Title: Effect of 10 mM versus no added acetate on Eggerthella lenta DSM 2243 culture supernatant in EDM1 medium, 50 h

The Eggerthella lenta type strain was grown anaerobically for 50 hours in defined EDM1 medium with either 10 mM or no added acetate, and the two supernatants were compared. Acetate is a key carbon source for this sugar-non-fermenting gut bacterium, so its supply can change growth and what the cells release or consume.

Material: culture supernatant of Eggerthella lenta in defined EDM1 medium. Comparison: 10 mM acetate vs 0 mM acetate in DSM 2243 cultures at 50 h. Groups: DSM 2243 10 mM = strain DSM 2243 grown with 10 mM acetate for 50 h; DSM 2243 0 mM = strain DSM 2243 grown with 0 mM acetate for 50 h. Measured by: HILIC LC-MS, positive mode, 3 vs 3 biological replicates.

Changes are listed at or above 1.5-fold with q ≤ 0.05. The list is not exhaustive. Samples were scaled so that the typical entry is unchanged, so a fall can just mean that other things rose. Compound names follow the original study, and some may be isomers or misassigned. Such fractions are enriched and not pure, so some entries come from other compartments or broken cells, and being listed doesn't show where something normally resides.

Of 92 compounds tested, 14 were higher and 6 lower in “DSM 2243 10 mM” than in “DSM 2243 0 mM”.

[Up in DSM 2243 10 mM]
Molecule	Fold	Consistent replicates
N-Acetylornithine	700×	3/3
N-Acetyltryptophan	27×	3/3
Glutamine	18×	3/3
Indoleacetic acid	13×	3/3
Ornithine	12×	3/3
Deoxycytidine	7.9×	3/3
Thymine	5.5×	3/3
Adenosine	5.3×	3/3
N2-Acetyllysine	3.8×	3/3
Deoxyguanosine	3.3×	3/3
Nicotinamide riboside	3.2×	3/3
5'-Methylthioadenosine	2.7×	3/3
Adenine	2.1×	3/3
Lysine	1.6×	3/3

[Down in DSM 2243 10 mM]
Molecule	Fold	Consistent replicates
Arg-Phe	59×	3/3
Val-Arg	28×	3/3
Pro-Arg	2.2×	3/3
Homocitrulline	1.8×	3/3
Ile-Arg	1.8×	3/3
Arginine	1.7×	3/3

N-acetylornithine rises most dramatically with acetate, along with glutamine, ornithine and the tryptophan derivatives indoleacetic acid and N-acetyltryptophan. Arginine and arginine-containing dipeptides such as Arg-Phe and Val-Arg are lower, suggesting greater use of arginine sources when acetate is supplied.